== Bacillus subtilis yqzC – Uncharacterized protein YqzC ==

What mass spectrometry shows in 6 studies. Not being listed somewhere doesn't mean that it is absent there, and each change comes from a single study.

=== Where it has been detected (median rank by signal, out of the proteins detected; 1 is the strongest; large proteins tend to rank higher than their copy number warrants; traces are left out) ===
* pellicle biofilm  no. 750 of 2500 (1 study)
* cultured cells  no. 730 of 1700 (5 studies, 220 to 970)

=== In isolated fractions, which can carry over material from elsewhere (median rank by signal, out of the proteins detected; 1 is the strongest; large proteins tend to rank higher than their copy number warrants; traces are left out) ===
* cultured cells, soluble fraction  no. 450 of 1700 (1 study)

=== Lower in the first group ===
* Bacillus subtilis PY79 cells with clean deletion of rsbRA-rsbS and all other stressosome components; 3% ethanol (60 min) vs untreated, in stressosome deletion strain: 1.6× (n=3)
* Bacillus subtilis PY79 cells with stop codons in rsbRA and rsbS and deletion of other stressosome components; 3% ethanol (60 min) vs untreated, in rsbRA/rsbS stop-codon strain: 1.8× (n=3)